**VIT_00s0601g00030 – ADP-ribosylation factor-like protein 8a, Vitis vinifera**

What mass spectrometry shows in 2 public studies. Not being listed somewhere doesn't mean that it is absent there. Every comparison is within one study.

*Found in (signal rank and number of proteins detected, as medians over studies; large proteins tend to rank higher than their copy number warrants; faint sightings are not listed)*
- leaf petiole | no. 1000 of 3900 (1 study)
- leaf petiole (Vitis vinifera with Grapevine red blotch virus) | no. 1200 of 4000 (1 study)
- leaf (Vitis vinifera with Grapevine red blotch virus) | no. 1300 of 3000 (1 study)
- leaf | no. 1500 of 2900 (1 study)

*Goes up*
- veraison vs pre-veraison — berry mesocarp of Niagara Rosada grapevine — 1.7x (n=3)
- post-veraison vs pre-veraison — berry mesocarp of Niagara Rosada grapevine — 4.2x (n=3)
- post-veraison vs veraison — berry mesocarp of Niagara Rosada grapevine — 2.4x (n=3)